## Rhizobium favelukesii Alkyl hydroperoxide reductase C (LPU83_2520)

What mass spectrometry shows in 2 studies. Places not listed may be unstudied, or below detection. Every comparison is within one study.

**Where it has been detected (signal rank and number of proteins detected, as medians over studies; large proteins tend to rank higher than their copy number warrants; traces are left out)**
  cultured cells	#130 of 3300 (1 study)

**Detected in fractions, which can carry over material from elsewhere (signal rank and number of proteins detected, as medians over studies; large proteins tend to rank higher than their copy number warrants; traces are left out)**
  cultured cells, cytosol	#62 of 1800 (1 study)
  cultured cells, membranes	#220 of 2800 (1 study)
  cultured cells, culture medium	#210 of 1000 (1 study)